**crtM (4,4'-diapophytoene synthase) in Staphylococcus aureus**

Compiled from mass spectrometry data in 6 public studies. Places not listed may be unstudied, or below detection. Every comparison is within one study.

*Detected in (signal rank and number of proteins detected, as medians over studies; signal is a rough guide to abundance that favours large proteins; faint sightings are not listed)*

  cultured cells	no. 720 of 1500 (3 studies, 570 to 810)

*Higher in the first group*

  cells of Staphylococcus aureus USA300 LAC grown in TSB | 6 h vs 3 h of growth | 2.4× (n=4)
  cells of Staphylococcus aureus USA300 LAC grown in TSB | 16 h vs 3 h of growth | 4.7× (n=4)

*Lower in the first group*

  Staphylococcus aureus USA300 JE2 strains grown in Mueller-Hinton broth | monensin-resistant mutant 1 vs susceptible parent strain | 1.3× (n=2)
  Staphylococcus aureus USA300 JE2 strains grown in Mueller-Hinton broth | monensin-resistant mutant 2 vs susceptible parent strain | 6.8× (n=2)
  Staphylococcus aureus USA300 JE2 strains grown in Mueller-Hinton broth | monensin-resistant mutant 3 vs susceptible parent strain | 1.4× (n=2)
  Staphylococcus aureus USA300 JE2 strains grown in Mueller-Hinton broth | monensin-resistant mutant 4 vs susceptible parent strain | 9.4× (n=2)
  Staphylococcus aureus USA300 LAC wild-type cells grown in TSB | 500 µM 2,2-dipyridyl (6 h) vs untreated | 2.6× (n=3)
  Staphylococcus aureus USA300 Lac (JE2) cells | 6 µM L15 (5 h) vs DMSO | 2.8× (n=4)